Vps45, Vacuolar protein sorting-associated protein 45, Drosophila melanogaster

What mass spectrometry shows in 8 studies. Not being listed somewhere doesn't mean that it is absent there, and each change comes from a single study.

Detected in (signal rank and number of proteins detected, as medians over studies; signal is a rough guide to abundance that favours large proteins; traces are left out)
testis — rank 1500 of 5700 (1 study)
S2R+ cells — rank 1600 of 4200 (1 study)
larva — rank 1900 of 5100 (2 studies, 580 to 3200)
head — rank 2400 of 5800 (2 studies, 2300 to 2400)
midgut — rank 1600 of 2400 (1 study)
prepupa — rank 4200 of 6900 (1 study)

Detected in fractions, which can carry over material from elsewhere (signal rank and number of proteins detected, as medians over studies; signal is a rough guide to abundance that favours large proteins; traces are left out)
S2 cells, lipid droplets — rank 910 of 4100 (1 study)